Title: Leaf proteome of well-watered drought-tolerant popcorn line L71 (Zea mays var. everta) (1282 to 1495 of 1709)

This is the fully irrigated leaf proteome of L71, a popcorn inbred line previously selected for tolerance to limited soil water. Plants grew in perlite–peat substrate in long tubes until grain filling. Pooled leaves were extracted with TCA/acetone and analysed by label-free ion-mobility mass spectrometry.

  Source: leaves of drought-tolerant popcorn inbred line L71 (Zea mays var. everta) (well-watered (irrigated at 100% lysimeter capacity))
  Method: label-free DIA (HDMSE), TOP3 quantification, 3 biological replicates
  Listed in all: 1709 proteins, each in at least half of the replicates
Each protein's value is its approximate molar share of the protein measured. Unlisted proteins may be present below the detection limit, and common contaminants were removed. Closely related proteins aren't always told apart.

rank	gene	protein_name	share (ppm)	seen_in
1282	ZEAMMB73_Zm00001d009740	Plasminogen activator inhibitor 1 RNA-binding protein	96	3/3
1283	LOC100217157	Protein-synthesizing GTPase	96	3/3
1284	LOC100284613	40S ribosomal protein S16	96	3/3
1285	LOC100284846	Dihydroflavonol-4-reductase	96	3/3
1286	LOC100193777	Adenylosuccinate lyase	96	3/3
1287	PGLR1	Exopolygalacturonase	96	3/3
1288	LOC100283495	Acid phosphatase	96	3/3
1289	LOC100279091	WPP domain-containing protein 2	95	3/3
1290	LOC100282128	Short chain alcohol dehydrogenase1	95	3/3
1291	LOC100191656	Protein CURVATURE THYLAKOID 1B chloroplastic	95	3/3
1292	ZEAMMB73_Zm00001d049649	Succinate dehydrogenase [ubiquinone] iron-sulfur subunit, mitochondrial	95	3/3
1293	LOC100279996	Beta-D-xylosidase 4	94	3/3
1294	LOC100282130	Hydrolase, carbon-nitrogen family	94	3/3
1295	LOC100272625	Fumarylacetoacetate (FAA) hydrolase family	94	3/3
1296	ZEAMMB73_Zm00001d002006	Plasma membrane ATPase	94	3/3
1297	ZEAMMB73_Zm00001d002889	Inorganic diphosphatase	94	3/3
1298	ZEAMMB73_Zm00001d029793	Glutathione S-transferase F9	94	3/3
1299	LOC542363	Alcohol dehydrogenase 1	94	3/3
1300	ZEAMMB73_Zm00001d044095	Carbonic anhydrase	94	3/3
1301	ZEAMMB73_Zm00001d010529	Putative mediator of RNA polymerase II transcription subunit 37c	94	3/3
1302	EXB11	Expansin-B11	94	3/3
1303	ZEAMMB73_Zm00001d015279	Protein-serine/threonine phosphatase	94	2/3
1304	ZEAMMB73_Zm00001d002408	CHL-CPN10	94	3/3
1305	LOC100274166	Protein STRICTOSIDINE SYNTHASE-LIKE 6	93	3/3
1306	LOC100217168	GrpE protein homolog	93	3/3
1307	ZEAMMB73_Zm00001d014290	Leucine aminopeptidase 2 chloroplastic	93	3/3
1308	ZEAMMB73_Zm00001d038867	L-ascorbate peroxidase	93	3/3
1309	LOC100273052	(+)-neomenthol dehydrogenase	93	3/3
1310	ZEAMMB73_Zm00001d053616	26S protease regulatory subunit 8 homolog B	93	3/3
1311	ZEAMMB73_Zm00001d025165	Nuclear transport factor 2 (NTF2) family protein with RNA binding (RRM-RBD-RNP motifs) domain	92	3/3
1312	ZEAMMB73_Zm00001d042842	Alpha-1,4 glucan phosphorylase	92	3/3
1313	ZEAMMB73_Zm00001d038760	DAG protein chloroplastic	92	3/3
1314	LOC100285053	Phenazine biosynthesis PhzC/PhzF protein	92	3/3
1315	ZEAMMB73_Zm00001d044907	Alpha/beta-Hydrolases superfamily protein	92	3/3
1316	LOC732776	Putative oxidoreductase, aldo/keto reductase family protein	91	3/3
1317	LOC100281303	Glycosyltransferase	91	3/3
1318	ZEAMMB73_Zm00001d003712	Abscisic acid stress ripening3	91	3/3
1319	LOC100382232	Calreticulin	91	3/3
1320	LOC100281336	Putative cinnamyl-alcohol dehydrogenase family protein	90	3/3
1321	ZEAMMB73_Zm00001d037045	Riboflavin kinase	90	3/3
1322	LOC100281366	Violaxanthin de-epoxidase	90	3/3
1323	ZEAMMB73_Zm00001d017401	Hsp70-Hsp90 organizing protein 3	90	3/3
1324	ZEAMMB73_Zm00001d010314	At4g15545-like C-terminal domain-containing protein	89	3/3
1325	ZEAMMB73_Zm00001d011513	Polynucleotidyl transferase ribonuclease H-like superfamily protein	89	3/3
1326	LOC103645845	UDP-glycosyltransferase 89B1	89	3/3
1327	LOC103640907	Alanine--tRNA ligase	89	3/3
1328	ZEAMMB73_Zm00001d028818	Calpain-type cysteine protease DEK1	89	3/3
1329	LOC100275228	Nuclear transport factor 2 (NTF2) family protein	89	3/3
1330	ZEAMMB73_Zm00001d036328	2-oxoglutarate dehydrogenase E1 component	88	3/3
1331	LOC100216722	Cysteine synthase	88	3/3
1332	LOC103646666	Transketolase	88	3/3
1333	ZEAMMB73_Zm00001d044106	Glycosyltransferase	88	3/3
1334	ZEAMMB73_Zm00001d049049	Pyruvate kinase	88	3/3
1335	ZEAMMB73_Zm00001d053564	KH domain-containing protein	87	3/3
1336	ZEAMMB73_Zm00001d038091	Carbon catabolite repressor protein 4 homolog 4	87	3/3
1337	LOC103641586	60S ribosomal protein L12-3	87	3/3
1338	ZEAMMB73_Zm00001d043991	DNA binding activity2	86	3/3
1339	LOC100286357	60S ribosomal protein L27a-3	86	3/3
1340	LOC100194385	Xylose isomerase	86	3/3
1341	ZEAMMB73_Zm00001d037346	Chromatin structure-remodeling complex protein SYD	86	3/3
1342	LOC100383475	Proteasome subunit alpha type	86	3/3
1343	ZEAMMB73_Zm00001d049706	KH domain-containing protein	86	3/3
1344	LOC100217128	Isocitrate dehydrogenase	85	3/3
1345	ZEAMMB73_Zm00001d022469	Putative histone-arginine methyltransferase 1.4	85	3/3
1346	ZEAMMB73_Zm00001d043815	Methionyl-tRNA formyltransferase	85	3/3
1347	ZEAMMB73_Zm00001d003857	Calnexin homolog1	85	3/3
1348	ZEAMMB73_Zm00001d030968	Flowering locus K homology domain	85	3/3
1349	LOC100274056	Obg-like ATPase 1	84	3/3
1350	LOC100285831	Cortical cell-delineating protein	84	3/3
1351	ZEAMMB73_Zm00001d039043	Aspartic proteinase A1	84	3/3
1352	LOC100272738	Seryl-tRNA synthetase	84	3/3
1353	ZEAMMB73_Zm00001d030694	Thaumatin-like protein	84	3/3
1354	LOC100274450	Ankyrin repeat domain-containing protein 2A	84	3/3
1355	ZEAMMB73_Zm00001d007698	AAA-type ATPase family protein	83	3/3
1356	LOC100273015	GDSL esterase/lipase	83	3/3
1357	ZEAMMB73_Zm00001d044713	ACT domain-containing protein ACR12	83	3/3
1358	RR4	30S ribosomal protein S4, chloroplastic	83	3/3
1359	ZEAMMB73_Zm00001d053684	Citrate synthase	83	3/3
1360	ZEAMMB73_Zm00001d021318	DNA-(Apurinic or apyrimidinic site) lyase 2	83	3/3
1361	LOC100283390	Grx_S17-glutaredoxin subgroup II	83	3/3
1362	ZEAMMB73_Zm00001d008975	Aspartyl-tRNA synthetase	82	3/3
1363	LOC100191445	Ornithine aminotransferase	82	3/3
1364	LOC103635086	ATP citrate synthase	82	3/3
1365	ZEAMMB73_Zm00001d010950	Glutamate--cysteine ligase	81	3/3
1366	LOC100273115	Inactive protein FRIGIDA	81	3/3
1367	ZEAMMB73_Zm00001d003584	12-oxo-phytodienoic acid reductase5	81	3/3
1368	ZEAMMB73_Zm00001d038104	Mannosylglycoprotein endo-beta-mannosidase	81	3/3
1369	LOC103646212	Adenosine kinase	81	3/3
1370	ZEAMMB73_Zm00001d021760	H(+)-exporting diphosphatase	81	3/3
1371	LOC100283243	O-methyltransferase family protein	81	3/3
1372	TOCC	Tocopherol cyclase, chloroplastic	80	3/3
1373	LOC100284565	Stem 28 kDa glycoprotein	80	3/3
1374	LOC100192740	Phosphoglycerate mutase family protein	80	3/3
1375	ZEAMMB73_Zm00001d035400	Cysteine-rich receptor-like protein kinase 10	80	3/3
1376	LOC100194006	Acetyltransferase NSI	79	3/3
1377	ZEAMMB73_Zm00001d030149	ATP-dependent Clp protease proteolytic subunit	79	3/3
1378	LOC100382079	Protein TIC 55 chloroplastic	79	3/3
1379	LOC100282288	Nuclear transport factor 2 (NTF2) family protein with RNA binding (RRM-RBD-RNP motifs) domain	79	3/3
1380	LOC100284211	ATP-dependent Clp protease proteolytic subunit	79	3/3
1381	ZEAMMB73_Zm00001d016551	Leucine aminopeptidase 2 chloroplastic	79	3/3
1382	ZEAMMB73_Zm00001d003589	Ypt homolog1	78	3/3
1383	LOC100273717	Spliceosome RNA helicase BAT1 isoform 1	78	3/3
1384	LOC100284045	Thioredoxin reductase	78	3/3
1385	ZEAMMB73_Zm00001d036031	Serine/threonine-protein phosphatase 2A 65 kDa regulatory subunit A beta isoform	78	3/3
1386	LOC100381785	Putative DEAD-box ATP-dependent RNA helicase family protein	78	3/3
1387	ZEAMMB73_Zm00001d019283	Calreticulin	77	3/3
1388	LOC100193663	Malate dehydrogenase	77	3/3
1389	ZEAMMB73_Zm00001d007378	UDP-glycosyltransferase 73D1	77	3/3
1390	LOC100193522	Glycerol kinase	77	3/3
1391	ZEAMMB73_Zm00001d025723	Glucose-1-phosphate adenylyltransferase small subunit chloroplastic	77	3/3
1392	LOC100283176	Stress responsive protein	77	3/3
1393	LOC100193286	Putative fructokinase-6 chloroplastic	76	3/3
1394	ZEAMMB73_Zm00001d023749	Prolyl endopeptidase	76	3/3
1395	ZEAMMB73_Zm00001d031951	Thioredoxin family protein	76	3/3
1396	ZEAMMB73_Zm00001d038143	GDSL esterase/lipase	76	3/3
1397	LOC100279351	Peroxidase	75	3/3
1398	ZEAMMB73_Zm00001d030791	Heparanase-like protein 1	75	3/3
1399	LOC100281689	Putative carboxylesterase 15	75	3/3
1400	LOC100283183	Ribokinase	75	3/3
1401	ZEAMMB73_Zm00001d048292	Omega-amidase chloroplastic	75	3/3
1402	LOC100191655	KH domain-containing protein	75	3/3
1403	ZEAMMB73_Zm00001d016640	TUDOR-SN protein 1	74	3/3
1404	ZEAMMB73_Zm00001d007073	Carboxypeptidase	74	3/3
1405	LOC103643842	Myelin-associated oligodendrocyte basic protein isoform 1	74	3/3
1406	ZEAMMB73_Zm00001d043514	Putative 3-hydroxyisobutyrate dehydrogenase-like 1 mitochondrial	74	3/3
1407	ACT1	Actin-1	74	3/3
1408	LOC100501537	Imidazole glycerol phosphate synthase hisHF	73	3/3
1409	LOC100274559	26S protease regulatory subunit 6A homolog A	73	3/3
1410	LOC103641351	Peroxidase	73	3/3
1411	B8A064	Phosphoribulokinase	73	3/3
1412	ZEAMMB73_Zm00001d013135	Ribose-5-phosphate isomerase	73	3/3
1413	ZEAMMB73_Zm00001d008739	2-hydroxyacyl-CoA lyase	72	3/3
1414	ZEAMMB73_Zm00001d020604	Protease Do-like 1 chloroplastic	72	3/3
1415	LOC100281259	Heme-binding-like protein chloroplastic	71	3/3
1416	LOC100286216	Small nuclear ribonucleoprotein Sm D1	71	3/3
1417	LOC542221	Assimilatory sulfite reductase (ferredoxin)	71	3/3
1418	LOC100193148	5'-methylthioadenosine/S-adenosylhomocysteine nucleosidase 2	71	3/3
1419	ZEAMMB73_Zm00001d042088	OMPdecase	71	3/3
1420	ZEAMMB73_Zm00001d036608	Glycosyl hydrolase family 31 protein	71	3/3
1421	ZEAMMB73_Zm00001d005159	Spermidine synthase 2	70	3/3
1422	LOC100194112	40S ribosomal protein S3-1	70	3/3
1423	LOC103648642	GrpE protein homolog	70	3/3
1424	ZEAMMB73_Zm00001d031267	Aldolase-type TIM barrel family protein	70	3/3
1425	DCUP	Uroporphyrinogen decarboxylase, chloroplastic	69	3/3
1426	GATA	Glutamyl-tRNA(Gln) amidotransferase subunit A, chloroplastic/mitochondrial	69	3/3
1427	LOC103654835	Ubiquitin family protein	69	3/3
1428	LOC100280914	NAD(P)H dehydrogenase (quinone)	68	3/3
1429	LOC100217177	Ribosome-recycling factor, chloroplastic	68	3/3
1430	ZEAMMB73_Zm00001d034531	Dihydrolipoamide acetyltransferase component of pyruvate dehydrogenase complex	68	3/3
1431	ZEAMMB73_Zm00001d023606	Dihydrolipoyllysine-residue acetyltransferase component 5 of pyruvate dehydrogenase complex chloroplastic	68	3/3
1432	ZEAMMB73_Zm00001d031688	Putative 14-3-3 protein	68	3/3
1433	ZEAMMB73_Zm00001d009850	Importin subunit alpha	67	3/3
1434	ZEAMMB73_Zm00001d004342	Natterin-4	67	3/3
1435	STM1	Stomatin-like protein	67	3/3
1436	LOC100193743	Malate dehydrogenase	67	3/3
1437	ZEAMMB73_Zm00001d053798	Glyceraldehyde-3-phosphate dehydrogenase GAPCP1 chloroplastic	67	3/3
1438	LOC100127013	NADH dehydrogenase2	66	3/3
1439	ZEAMMB73_Zm00001d022505	Superoxide dismutase	66	3/3
1440	LOC100193714	Universal stress family protein	66	3/3
1441	ZEAMMB73_Zm00001d041777	Beta-glucosidase 17	66	3/3
1442	LOC100279222	Spermine synthase	66	3/3
1443	ZEAMMB73_Zm00001d045965	Formate dehydrogenase chloroplastic/mitochondrial	66	3/3
1444	ZEAMMB73_Zm00001d005498	Guanosine nucleotide diphosphate dissociation inhibitor	66	3/3
1445	LOC100191902	Serine/threonine-protein phosphatase	65	3/3
1446	LOC100283545	Thylakoid lumenal 15.0 kDa protein 2 chloroplastic	65	3/3
1447	LOC100272855	T-complex protein 1 subunit eta	65	3/3
1448	ZEAMMB73_Zm00001d021122	Cobalt ion binding	65	3/3
1449	LOC100382672	Protein THYLAKOID FORMATION 1 chloroplastic	65	3/3
1450	ZEAMMB73_Zm00001d048201	Myo-inositol 1-phosphate synthase	64	3/3
1451	LOC100193256	Subtilisin-like serine endopeptidase family protein	64	3/3
1452	ZEAMMB73_Zm00001d007757	DEAD-box ATP-dependent RNA helicase 52	64	3/3
1453	ZEAMMB73_Zm00001d016619	Cytochrome b-c1 complex subunit Rieske, mitochondrial	64	3/3
1454	ZEAMMB73_Zm00001d014258	Alanine aminotransferase5	64	3/3
1455	ZEAMMB73_Zm00001d028172	Amino_oxidase domain-containing protein	64	3/3
1456	ZEAMMB73_Zm00001d015992	3-hydroxyacyl-CoA dehydrogenase	64	3/3
1457	ZEAMMB73_Zm00001d007508	T-complex protein 1 subunit theta	64	3/3
1458	ZEAMMB73_Zm00001d025166	Putative quinone-oxidoreductase homolog chloroplastic	64	3/3
1459	LOC100283382	Peroxidase	63	3/3
1460	ZEAMMB73_Zm00001d053685	Citrate synthase	63	3/3
1461	ZEAMMB73_Zm00001d005627	Serine carboxypeptidase-like 19	63	3/3
1462	rf2d	Aldehyde dehydrogenase5	63	3/3
1463	ZEAMMB73_Zm00001d015817	40S ribosomal protein S4-3	63	3/3
1464	LOC100276451	Uncharacterized protein	62	3/3
1465	ZEAMMB73_Zm00001d012765	Peptidase M28 family protein	62	3/3
1466	ZEAMMB73_Zm00001d009552	Ubiquitin-conjugating enzyme E2 36	62	3/3
1467	LOC100383599	Dihydrolipoyl dehydrogenase	62	3/3
1468	ZEAMMB73_Zm00001d052796	14-3-3-like protein A	62	3/3
1469	ZEAMMB73_Zm00001d016311	Metallopeptidase M24 family protein	61	3/3
1470	LOC100193335	Ras-related protein RABA2a	61	3/3
1471	ZEAMMB73_Zm00001d028662	Arginine biosynthesis bifunctional protein ArgJ, chloroplastic	61	3/3
1472	LOC100285593	Probable 6-phosphogluconolactonase	61	3/3
1473	LOC100381341	NADPH-protochlorophyllide oxidoreductase	61	3/3
1474	ZEAMMB73_Zm00001d036824	Pectin lyase-like superfamily protein	61	3/3
1475	LOC100217238	Glycosyltransferase	61	3/3
1476	ZEAMMB73_Zm00001d008376	Putative uridine nucleosidase 2	61	3/3
1477	LOC100284307	Transaldolase	61	3/3
1478	LOC103644011	Inosine-5'-monophosphate dehydrogenase	61	3/3
1479	LOC100192890	Transaldolase	60	3/3
1480	ZEAMMB73_Zm00001d037717	Heat shock 70 kDa protein 14	60	3/3
1481	ZEAMMB73_Zm00001d033775	Formylglycinamide ribonucleotide amidotransferase	60	3/3
1482	ZEAMMB73_Zm00001d044835	Aspartic proteinase A1	60	3/3
1483	ZEAMMB73_Zm00001d040084	Fructose-bisphosphate aldolase	60	3/3
1484	ZEAMMB73_Zm00001d010970	Isovaleryl-CoA dehydrogenase mitochondrial	59	3/3
1485	ZEAMMB73_Zm00001d040804	Protein LOW PSII ACCUMULATION 1 chloroplastic	59	3/3
1486	LOC100384731	Amidase 1	59	3/3
1487	ZEAMMB73_Zm00001d045027	Beta-ketoacyl-[acyl-carrier-protein] synthase I	59	3/3
1488	LOC100191631	Beta-galactosidase	59	3/3
1489	ZEAMMB73_Zm00001d019899	Rhodanese-like domain-containing protein 9 chloroplastic	59	3/3
1490	ZEAMMB73_Zm00001d022622	3-dehydroquinate synthase chloroplastic	58	3/3
1491	LOC100284394	Glutamate decarboxylase	58	3/3
1492	ZEAMMB73_Zm00001d010204	Carboxymethylenebutenolidase homolog	58	3/3
1493	LOC100282671	T-complex protein 1 subunit epsilon	58	3/3
1494	LOC100193420	Alpha/beta-Hydrolases superfamily protein	58	3/3
1495	ZEAMMB73_Zm00001d015788	Proteasome component4	58	3/3